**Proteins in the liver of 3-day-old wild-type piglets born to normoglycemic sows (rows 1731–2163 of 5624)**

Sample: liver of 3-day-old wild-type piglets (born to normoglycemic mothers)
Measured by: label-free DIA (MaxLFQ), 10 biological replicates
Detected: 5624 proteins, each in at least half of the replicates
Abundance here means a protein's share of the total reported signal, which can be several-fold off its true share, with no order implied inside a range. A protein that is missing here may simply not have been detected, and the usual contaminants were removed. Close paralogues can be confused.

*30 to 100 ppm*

| Gene name | Protein |
| --- | --- |
| AADAC | Uncharacterized protein |
| ABCB11 | Bile salt export pump |
| ABCB8 | ATP binding cassette subfamily B member 8 |
| ABCC2 | ABC-type glutathione-S-conjugate transporter |
| ABHD6 | Abhydrolase domain containing 6, acylglycerol lipase |
| ABI1 | Abl interactor 1 |
| ABRAXAS2 | Abraxas 2, BRISC complex subunit |
| ACIN1 | Apoptotic chromatin condensation inducer 1 |
| ACTL6A | Actin like 6A |
| ADD1 | Adducin 1 |
| ADHFE1 | Alcohol dehydrogenase iron-containing protein 1 |
| ADSL | Adenylosuccinate lyase |
| AGFG1 | ArfGAP with FG repeats 1 |
| AGK | Acylglycerol kinase |
| AGPAT2 | 1-acyl-sn-glycerol-3-phosphate acyltransferase |
| AGPS | Alkylglycerone-phosphate synthase |
| AK1 | Adenylate kinase isoenzyme 1 |
| AP2A2 | AP-2 complex subunit alpha |
| APOM | Apolipoprotein M |
| APOO | MICOS complex subunit |
| ARFGAP2 | ADP ribosylation factor GTPase activating protein 2 |
| ARFIP1 | ADP ribosylation factor interacting protein 1 |
| ARL1 | ADP ribosylation factor like GTPase 1 |
| ARPIN | Arpin |
| ARSA | Arylsulfatase A |
| ARSL | Sulfatase domain-containing protein |
| ASPSCR1 | ASPSCR1 tether for SLC2A4, UBX domain containing |
| ATL3 | Atlastin GTPase 3 |
| ATP13A1 | Endoplasmic reticulum transmembrane helix translocase |
| ATP6V0A1 | V-type proton ATPase subunit a |
| ATP6V1E1 | Uncharacterized protein |
| ATP6V1F | V-type proton ATPase subunit F |
| BAG3 | BAG cochaperone 3 |
| BAG6 | Large proline-rich protein BAG6 |
| BBOX1 | Gamma-butyrobetaine hydroxylase |
| BCAT1 | Branched-chain-amino-acid aminotransferase |
| BLVRA | Biliverdin reductase A |
| BOLA1 | BolA family member 1 |
| CAB39L | Calcium binding protein 39 like |
| CAD | Aspartate carbamoyltransferase |
| CAMK2D | Calcium/calmodulin-dependent protein kinase type II subunit delta |
| CAPN2 | Calpain-2 catalytic subunit |
| CARNS1 | Carnosine synthase 1 |
| CASP7 | Caspase 7 |
| CAVIN2 | Caveolae associated protein 2 |
| CBFB | Core-binding factor subunit beta |
| CBR2 | Carbonyl reductase [NADPH] 2 |
| CBX1 | Chromobox 1 |
| CBX3 | Chromobox protein homolog 3 isoform X1 |
| CBX5 | Chromobox 5 |
| CCAR1 | Cell division cycle and apoptosis regulator 1 |
| CCAR2 | Cell cycle and apoptosis regulator 2 |
| CCDC124 | Coiled-coil domain containing 124 |
| CCS | Copper chaperone for superoxide dismutase |
| CD2AP | CD2-associated protein |
| CDC5L | Cell division cycle 5 like |
| CDK2 | Protein kinase domain-containing protein |
| CDK5RAP3 | CDK5 regulatory subunit associated protein 3 |
| CENPV | Centromere protein V |
| CGN | Cingulin |
| CHCHD6 | Coiled-coil-helix-coiled-coil-helix domain containing 6 |
| CIAO1 | Probable cytosolic iron-sulfur protein assembly protein CIAO1 |
| CIAPIN1 | Anamorsin |
| CLCC1 | Chloride channel CLIC-like protein 1 |
| CLEC3B | C-type lectin domain family 3 member B |
| CLNS1A | Chloride channel, nucleotide sensitive 1A |
| CLPP | ATP-dependent Clp protease proteolytic subunit |
| CMAS | CMP-N-acetylneuraminic acid synthase |
| CNP | 2',3'-cyclic-nucleotide 3'-phosphodiesterase |
| COL4A5 | Collagen type IV alpha 5 chain |
| COPG2 | Coatomer subunit gamma |
| COPS2 | COP9 signalosome complex subunit 2 |
| COPS5 | COP9 signalosome subunit 5 |
| COPS7A | COP9 signalosome subunit 7A |
| COQ7 | 5-demethoxyubiquinone hydroxylase, mitochondrial |
| CORO1C | Coronin |
| CPD | Carboxypeptidase D |
| CRYL1 | Lambda-crystallin homolog |
| CRYM | Ketimine reductase mu-crystallin |
| CXADR | CXADR Ig-like cell adhesion molecule |
| CYFIP2 | Cytoplasmic FMR1-interacting protein |
| CYP20A1 | Uncharacterized protein |
| CYP51A1 | Lanosterol 14-alpha demethylase |
| CYRIB | CYFIP related Rac1 interactor B |
| DCAF11 | DDB1- and CUL4-associated factor 11 |
| DCPS | m7GpppX diphosphatase |
| DCTN1 | Dynactin subunit 1 |
| DCTN3 | Dynactin subunit 3 |
| DDX21 | RNA helicase |
| DDX46 | RNA helicase |
| DECR2 | 2,4-dienoyl-CoA reductase 2 |
| DENR | Density-regulated protein |
| DERPC | Uncharacterized protein |
| DHTKD1 | Oxoglutarate dehydrogenase (succinyl-transferring) |
| DKC1 | Dyskerin pseudouridine synthase 1 |
| DLG1 | Discs large MAGUK scaffold protein 1 |
| DNAJB1 | DnaJ heat shock protein family (Hsp40) member B1 |
| DNAJC11 | DnaJ heat shock protein family (Hsp40) member C11 |
| DNAJC7 | DnaJ heat shock protein family (Hsp40) member C7 |
| DNAJC9 | DnaJ heat shock protein family (Hsp40) member C9 |
| DPT | Dermatopontin |
| DPY30 | Dpy-30 histone methyltransferase complex regulatory subunit |
| DR1 | Down-regulator of transcription 1 |
| DRAP1 | DR1 associated protein 1 |
| DUT | Deoxyuridine 5'-triphosphate nucleotidohydrolase |
| DYNC1I2 | Dynein cytoplasmic 1 intermediate chain 2 |
| DYNC1LI2 | Dynein light intermediate chain |
| EEA1 | Uncharacterized protein |
| EEF2K | Eukaryotic elongation factor 2 kinase |
| EIF2AK2 | Eukaryotic translation initiation factor 2 alpha kinase 2 |
| EIF3M | Eukaryotic translation initiation factor 3 subunit M |
| EMC2 | ER membrane protein complex subunit 2 |
| EMC3 | ER membrane protein complex subunit 3 |
| ENG | Endoglin |
| ENPP3 | Ectonucleotide pyrophosphatase/phosphodiesterase 3 |
| ENSA | Alpha-endosulfine |
| ENTPD8 | Ectonucleoside triphosphate diphosphohydrolase 8 |
| EPB41L2 | Erythrocyte membrane protein band 4.1 like 2 |
| ERAP1 | Aminopeptidase |
| ERGIC1 | Endoplasmic reticulum-golgi intermediate compartment 1 |
| ESRP2 | Epithelial splicing regulatory protein 2 |
| ETNPPL | Ethanolamine-phosphate phospho-lyase |
| EXOC5 | Exocyst complex component 5 |
| F11R | Junctional adhesion molecule 1 |
| F12 | Coagulation factor XII |
| F13A1 | Coagulation factor XIII A chain |
| FABP3 | Fatty acid-binding protein, heart |
| FADS2 | Fatty acid desaturase 2 |
| FAF2 | FAS-associated factor 2 |
| FAM114A1 | Family with sequence similarity 114 member A1 |
| FAM151B | Family with sequence similarity 151 member B |
| FAM3C | Protein FAM3C |
| FAM98A | Family with sequence similarity 98 member A |
| FAM98B | Family with sequence similarity 98 member B |
| FCER1G | High affinity immunoglobulin epsilon receptor subunit gamma |
| FKBP15 | Peptidylprolyl isomerase |
| FKBP1B | Peptidylprolyl isomerase |
| FKBP5 | Peptidylprolyl isomerase |
| FKBP8 | Peptidylprolyl isomerase |
| FKBP9 | Peptidylprolyl isomerase |
| FLII | FLII actin remodeling protein |
| FOXRED1 | FAD dependent oxidoreductase domain containing 1 |
| FSCN1 | Fascin |
| FUCA1 | Alpha-L-fucosidase |
| FUNDC2 | FUN14 domain-containing protein 2 |
| FUOM | Fucose mutarotase |
| FXN | Frataxin intermediate form |
| FXR1 | Fragile X mental retardation syndrome-related protein 1 isoform X1 |
| G3BP2 | G3BP stress granule assembly factor 2 |
| G6PC1 | Glucose-6-phosphatase |
| GAK | Cyclin G associated kinase |
| GALNS | N-acetylgalactosamine-6-sulfatase |
| GALNT2 | Polypeptide N-acetylgalactosaminyltransferase |
| GAPVD1 | GTPase activating protein and VPS9 domains 1 |
| GBA1 | Lysosomal acid glucosylceramidase |
| GCLM | GCS light chain |
| GFM1 | Elongation factor G, mitochondrial |
| GGH | Folate gamma-glutamyl hydrolase |
| GIMAP4 | GTPase, IMAP family member 4 |
| GLB1 | Beta-galactosidase |
| GM2A | GM2 ganglioside activator |
| GNA11 | Guanine nucleotide-binding protein subunit alpha-11 |
| GNAI2 | G protein subunit alpha i2 |
| GNAS | Guanine nucleotide-binding protein G(s) subunit alpha |
| GNPDA1 | Glucosamine-6-phosphate isomerase |
| GNS | N-acetylglucosamine-6-sulfatase |
| GOLGB1 | Golgin B1 |
| GUK1 | Guanylate kinase |
| HERC4 | HECT domain-containing protein |
| HGS | Hepatocyte growth factor-regulated tyrosine kinase substrate |
| HIBCH | 3-hydroxyisobutyryl-CoA hydrolase, mitochondrial |
| HMBS | Hydroxymethylbilane synthase |
| HMGN1 | Uncharacterized protein |
| HNRNPUL1 | Heterogeneous nuclear ribonucleoprotein U like 1 |
| HTATIP2 | HIV-1 Tat interactive protein 2 |
| HTRA2 | HtrA serine peptidase 2 |
| HYPK | Huntingtin interacting protein K |
| IARS2 | Isoleucyl-tRNA synthetase |
| IBA57 | Iron-sulfur cluster assembly factor IBA57 |
| IDO2 | Indoleamine 2,3-dioxygenase 2 |
| IFIT5 | Uncharacterized protein |
| IGF2BP2 | Insulin like growth factor 2 mRNA binding protein 2 |
| IPO4 | Importin 4 |
| ISCU | Iron-sulfur cluster assembly enzyme |
| ITGA6 | Integrin subunit alpha 6 |
| ITIH2 | Inter-alpha-trypsin inhibitor heavy chain H2 |
| JCHAIN | Joining chain of multimeric IgA and IgM |
| KANK2 | KN motif and ankyrin repeat domains 2 |
| KCTD12 | Potassium channel tetramerization domain containing 12 |
| KPNA2 | Importin subunit alpha |
| LACTB | Lactamase beta |
| LAMTOR5 | Ragulator complex protein LAMTOR5 |
| LARP4 | La ribonucleoprotein 4 |
| LETM1 | Leucine zipper-EF-hand-containing transmembrane protein 1 |
| LGALS3BP | Galectin-3-binding protein |
| LIN7C | Protein lin-7 homolog |
| LIPC | Hepatic triacylglycerol lipase |
| LNPEP | Leucyl and cystinyl aminopeptidase |
| LOC100152150 | Sulfotransferase |
| LOC100157391 | Mitochondrial import inner membrane translocase subunit TIM23 |
| LOC100513779 | MFS domain-containing protein |
| LOC100514282 | PrdX deacylase domain-containing protein 1 |
| LOC100523668 | GB1/RHD3-type G domain-containing protein |
| LOC100623255 | UDP-glucuronosyltransferase |
| LOC100624785 | Tubulin beta chain |
| LOC100737875 | MFS domain-containing protein |
| LOC100739080 | Peptidase S1 domain-containing protein |
| LOC100739365 | Protein NipSnap homolog 3A isoform 1 |
| LOC102162486 | Uncharacterized protein |
| LPCAT3 | Lysophosphatidylcholine acyltransferase 3 |
| LPGAT1 | Lysophosphatidylglycerol acyltransferase 1 |
| LRRC47 | Leucine rich repeat containing 47 |
| LRRFIP1 | Uncharacterized protein |
| M6PR | Cation-dependent mannose-6-phosphate receptor isoform 1 |
| MACF1 | Microtubule actin crosslinking factor 1 |
| MAN2C1 | Alpha-mannosidase |
| MAPK3 | Mitogen-activated protein kinase |
| MAPRE2 | Microtubule-associated protein RP/EB family member 2 |
| MBOAT7 | Membrane bound O-acyltransferase domain containing 7 |
| MCEE | Methylmalonyl-CoA epimerase |
| MCM2 | DNA replication licensing factor MCM2 |
| MCM4 | DNA replication licensing factor MCM4 |
| MCM6 | DNA replication licensing factor MCM6 |
| MCMBP | Mini-chromosome maintenance complex-binding protein |
| MDP1 | Magnesium dependent phosphatase 1 |
| MFAP2 | Microfibril associated protein 2 |
| MGAT1 | Alpha-1,3-mannosyl-glycoprotein 2-beta-N-acetylglucosaminyltransferase |
| MGAT2 | Alpha-1,6-mannosyl-glycoprotein 2-beta-N-acetylglucosaminyltransferase |
| MGST3 | Microsomal glutathione S-transferase 3 |
| MIA3 | Transport and Golgi organization protein 1 homolog isoform 1 |
| MIEN1 | Migration and invasion enhancer 1 |
| MMAA | Methylmalonic aciduria type A protein, mitochondrial isoform X1 |
| MPC1 | Mitochondrial pyruvate carrier |
| MRI1 | Methylthioribose-1-phosphate isomerase |
| MRPL23 | Uncharacterized protein |
| MRPL24 | 39S ribosomal protein L24, mitochondrial isoform X1 |
| MRPS15 | Mitochondrial ribosomal protein S15 |
| MRPS18A | Mitochondrial ribosomal protein S18A |
| MRPS22 | Mitochondrial ribosomal protein S22 |
| MRPS25 | Interferon alpha-inducible protein 6 |
| MRPS26 | 28S ribosomal protein S26, mitochondrial |
| MRPS6 | Mitochondrial ribosomal protein S6 |
| MT-ND1 | NADH-ubiquinone oxidoreductase chain 1 |
| MTA2 | Metastasis associated 1 family member 2 |
| MTX1 | Metaxin-1 |
| MTX2 | Metaxin-2 |
| MYG1 | MYG1 exonuclease |
| MYO1B | Myosin IB |
| NAA15 | N-alpha-acetyltransferase 15, NatA auxiliary subunit |
| NAMPT | Nicotinamide phosphoribosyltransferase |
| NAPG | Gamma-soluble NSF attachment protein |
| NAT8 | N-acetyltransferase domain-containing protein |
| NCK1 | Cytoplasmic protein |
| NFU1 | NFU1 iron-sulfur cluster scaffold homolog, mitochondrial |
| NHLRC2 | NHL repeat containing 2 |
| NID1 | Nidogen 1 |
| NID2 | Nidogen 2 |
| NIPSNAP2 | NIPSNAP domain-containing protein |
| NME3 | Nucleoside diphosphate kinase |
| NMNAT1 | Nicotinamide-nucleotide adenylyltransferase |
| NMRAL1 | NmrA like redox sensor 1 |
| NPL | N-acetylneuraminate lyase |
| NPLOC4 | NPL4 homolog, ubiquitin recognition factor |
| NSUN2 | NOL1/NOP2/Sun domain family member 2 |
| NT5C | 5', 3'-nucleotidase, cytosolic |
| NUBP1 | Cytosolic Fe-S cluster assembly factor NUBP1 |
| NUBP2 | Cytosolic Fe-S cluster assembly factor NUBP2 |
| NUDCD1 | NudC domain-containing protein 1 |
| NUDCD3 | NudC domain containing 3 |
| NUDT19 | Nucleoside diphosphate-linked moiety X motif 19 |
| OPA1 | Dynamin-like 120 kDa protein, form S1 |
| OPLAH | 5-oxoprolinase, ATP-hydrolysing |
| OSGEP | Probable tRNA N6-adenosine threonylcarbamoyltransferase |
| PABPN1 | BCL2L2-PABPN1 protein |
| PACSIN2 | Protein kinase C and casein kinase substrate in neurons 2 |
| PALLD | Palladin isoform X1 |
| PAM16 | Uncharacterized protein |
| PARVA | Parvin alpha |
| PBDC1 | Polysacc_synt_4 domain-containing protein |
| PBK | Lymphokine-activated killer T-cell-originated protein kinase isoform X1 |
| PBX1 | PBX homeobox 1 |
| PCNP | PEST proteolytic signal-containing nuclear protein |
| PCYT1A | CTP_transf_like domain-containing protein |
| PDCD10 | Programmed cell death 10 |
| PDLIM4 | PDZ and LIM domain 4 |
| PDXDC1 | Uncharacterized protein |
| PECAM1 | Platelet endothelial cell adhesion molecule |
| PEF1 | Penta-EF-hand domain containing 1 |
| PFDN6 | Uncharacterized protein |
| PGAM5 | Uncharacterized protein |
| PGRMC2 | Progesterone receptor membrane component 2 |
| PHF5A | PHD finger protein 5A |
| PHKB | Phosphorylase b kinase regulatory subunit |
| PITPNA | Phosphatidylinositol transfer protein alpha |
| PITRM1 | Pitrilysin metalloproteinase 1 |
| PMVK | Phosphomevalonate kinase |
| POLD1 | DNA polymerase |
| POLDIP2 | DNA polymerase delta interacting protein 2 |
| POLR1C | DNA-directed RNA polymerases I and III subunit RPAC1 |
| POLR2C | DNA-directed RNA polymerase II subunit RPB3 |
| PPFIBP1 | PPFIA binding protein 1 |
| PPIH | Peptidyl-prolyl cis-trans isomerase |
| PPM1B | PPM-type phosphatase domain-containing protein |
| PPP1R14B | Protein phosphatase 1 regulatory subunit 14B |
| PPP1R7 | Uncharacterized protein |
| PPP2R1B | Serine/threonine-protein phosphatase 2A 65 kDa regulatory subunit A beta isoform |
| PPP2R2A | Serine/threonine-protein phosphatase 2A 55 kDa regulatory subunit B alpha isoform |
| PPP6C | Serine/threonine-protein phosphatase |
| PQBP1 | Polyglutamine binding protein 1 |
| PRELP | Prolargin |
| PRKAG1 | 5'-AMP-activated protein kinase subunit gamma-1 |
| PRKAR2B | Protein kinase cAMP-dependent type II regulatory subunit beta |
| PROC | Vitamin K-dependent protein C |
| PRPF40A | Pre-mRNA processing factor 40 homolog A |
| PRPF8 | Pre-mRNA processing factor 8 |
| PRRC1 | Proline rich coiled-coil 1 |
| PRSS55 | Peptide-methionine (S)-S-oxide reductase |
| PSME3 | Proteasome activator complex subunit 3 |
| PUDP | Pseudouridine-5'-phosphatase isoform b |
| PURA | Purine rich element binding protein A |
| PXN | Paxillin |
| QKI | KH domain-containing RNA-binding protein QKI |
| QRICH1 | Inosine-5'-monophosphate dehydrogenase |
| RAB13 | RAB13, member RAS oncogene family |
| RAB5A | Ras-related protein Rab-5A |
| RAB8A | RAB8A, member RAS oncogene family |
| RABGGTA | Geranylgeranyl transferase type-2 subunit alpha |
| RABIF | RAB interacting factor |
| RAI14 | Retinoic acid induced 14 |
| RANBP2 | Uncharacterized protein |
| RANBP3 | RAN binding protein 3 |
| RANGAP1 | RanGAP1_C domain-containing protein |
| RAP2C | Ras-related protein Rap-2 |
| RELA | RELA proto-oncogene, NF-kB subunit |
| RO60 | Ro60, Y RNA binding protein |
| ROCK2 | Rho-associated protein kinase 2 |
| ROMO1 | Reactive oxygen species modulator 1 |
| RPA1 | Replication protein A subunit |
| RPA2 | Replication protein A2 |
| RPRD1B | Regulation of nuclear pre-mRNA domain containing 1B |
| RRM2 | Uncharacterized protein |
| S100A10 | Protein S100-A10 |
| S100A12 | Protein S100-A12 |
| SCAMP3 | Secretory carrier-associated membrane protein |
| SCFD1 | Sec1 family domain containing 1 |
| SCLY | Selenocysteine lyase |
| SCPEP1 | Carboxypeptidase |
| SERPINF2 | Serpin family F member 2 |
| SF3A1 | Splicing factor 3a subunit 1 |
| SF3B6 | Splicing factor 3B subunit 6 |
| SGPL1 | Sphingosine-1-phosphate lyase 1 |
| SH3GLB2 | SH3 domain containing GRB2 like, endophilin B2 |
| SHFL | Repressor of yield of DENV protein isoform 1 |
| SIGLEC1 | Sialoadhesin |
| SIGMAR1 | Sigma 1-type opioid receptor |
| SLC23A1 | Solute carrier family 23 member 1 |
| SLC30A1 | Solute carrier family 30 member 1 |
| SLC35A3 | Solute carrier family 35 member A3 |
| SLC35B2 | Solute carrier family 35 member B2 |
| SLC6A11 | Transporter |
| SLC9A3R2 | Na(+)/H(+) exchange regulatory cofactor NHE-RF |
| SMU1 | SMU1 DNA replication regulator and spliceosomal factor |
| SNF8 | Vacuolar-sorting protein SNF8 |
| SNRNP200 | Protogenin isoform X1 |
| SNRPC | U1 small nuclear ribonucleoprotein C |
| SNRPG | Small nuclear ribonucleoprotein G |
| SNX1 | Sorting nexin-1 |
| SNX12 | Sorting nexin 12 |
| SNX27 | Sorting nexin 27 |
| SORBS1 | Sorbin and SH3 domain containing 1 |
| SPP2 | Secreted phosphoprotein 24 |
| SREK1 | Splicing regulatory glutamic acid and lysine rich protein 1 |
| SRP54 | Signal recognition particle 54 kDa protein |
| SRP9 | Uncharacterized protein |
| SSRP1 | FACT complex subunit SSRP1 |
| STRN | Striatin |
| STS | Sulfatase domain-containing protein |
| STX4 | Syntaxin 4 |
| STX7 | Syntaxin 7 |
| SUGCT | Uncharacterized protein |
| SUPT16H | FACT complex subunit |
| SYVN1 | RING-type E3 ubiquitin transferase |
| TARS3 | Threonyl-tRNA synthetase |
| TAT | Tyrosine aminotransferase |
| TCEA1 | Transcription elongation factor A1 |
| TCIRG1 | V-type proton ATPase subunit a |
| TERB1 | NEDD8-activating enzyme E1 regulatory subunit |
| TEX264 | Testis expressed 264, ER-phagy receptor |
| TIAL1 | Uncharacterized protein |
| TIMM50 | Mitochondrial import inner membrane translocase subunit TIM50 |
| TINAGL1 | Tubulointerstitial nephritis antigen like 1 |
| TJP1 | Tight junction protein 1 |
| TJP2 | Uncharacterized protein |
| TMEM126A | Transmembrane protein 126A isoform 1 |
| TMEM97 | Transmembrane protein 97 |
| TMX3 | Protein disulfide-isomerase TMX3 isoform 1 |
| TMX4 | Thioredoxin related transmembrane protein 4 |
| TOM1L1 | Target of myb1 like 1 membrane trafficking protein |
| TPR | Nucleoprotein TPR |
| TRANK1 | Tetratricopeptide repeat and ankyrin repeat containing 1 |
| TRAPPC3 | Trafficking protein particle complex subunit |
| TRIAP1 | Uncharacterized protein |
| TRIR | Telomerase RNA component interacting RNase |
| TRMT112 | Multifunctional methyltransferase subunit TRM112-like protein |
| TSC22D3 | TSC22 domain family protein 3 |
| TTLL12 | Tubulin tyrosine ligase like 12 |
| UAP1L1 | UDP-N-acetylglucosamine pyrophosphorylase 1 like 1 |
| UBA2 | Uncharacterized protein |
| UBAP2L | Ubiquitin associated protein 2 like |
| UBE2K | E2 ubiquitin-conjugating enzyme |
| UBE2V2 | Ubiquitin conjugating enzyme E2 V2 |
| UBE2Z | Ubiquitin-conjugating enzyme E2 Z |
| UBE4B | Ubiquitination factor E4B |
| UBL7 | Ubiquitin like 7 |
| UBXN1 | UBX domain protein 1 |
| UBXN4 | UBX domain protein 4 |
| UFSP2 | Ufm1-specific protease 2 |
| UNC45A | Unc-45 myosin chaperone A |
| UPP2 | Uridine phosphorylase |
| USP10 | Ubiquitin carboxyl-terminal hydrolase |
| USP15 | Ubiquitin carboxyl-terminal hydrolase |
| USP9X | Ubiquitinyl hydrolase 1 |
| VASP | Vasodilator stimulated phosphoprotein |
| VBP1 | Uncharacterized protein |
| VPS36 | Vacuolar protein-sorting-associated protein 36 |
| VPS4B | Vesicle-fusing ATPase |
| WARS1 | Tryptophan--tRNA ligase, cytoplasmic |
| WDR61 | WD repeat domain 61 |
| XPO4 | Exportin 4 |
| ZBTB22 | Ig-like domain-containing protein |
| ZFPL1 | Zinc finger protein-like 1 |
| ZNF207 | Zinc finger protein 207 |
| ZRANB2 | Zinc finger Ran-binding domain-containing protein 2 |